== BP0727 (Probable transcriptional regulator) in Bordetella pertussis [Q7VZY9] ==

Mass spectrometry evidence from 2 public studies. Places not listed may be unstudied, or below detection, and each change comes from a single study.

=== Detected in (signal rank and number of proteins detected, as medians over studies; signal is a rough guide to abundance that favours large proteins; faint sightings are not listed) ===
  cultured cells | no. 1000 of 2300 (1 study)

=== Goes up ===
  Bordetella pertussis Tohama I cultured in Steiner-Scholte medium | iron-depleted vs iron-replete medium, wild type | 25× (n=4)
  Bordetella pertussis Tohama I cultured in Steiner-Scholte medium | iron-depleted vs iron-replete medium, hfq mutant | 4.3× (n=4)
  Bordetella pertussis Tohama I cells grown in Stainer-Scholte medium | 50 mM MgSO4 modulating conditions vs non-modulating conditions, in wild type | 4.1× (n=5)

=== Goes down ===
  Bordetella pertussis Tohama I cultured in Steiner-Scholte medium | hfq deletion vs wild type, both in iron-depleted medium | 6.9× (n=4)